## Oryza sativa Os03g0851000 (Nascent polypeptide-associated complex subunit beta) [B9F7M2]

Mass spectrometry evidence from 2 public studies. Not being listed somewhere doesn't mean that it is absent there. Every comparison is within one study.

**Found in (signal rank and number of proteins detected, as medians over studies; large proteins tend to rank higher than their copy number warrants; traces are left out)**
- cultured cells	no. 660 of 1900 (1 study)
- seed	no. 2300 of 6000 (1 study)

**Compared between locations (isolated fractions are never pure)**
- seed vs leaf — Oryza sativa — 5.7× higher (n=3)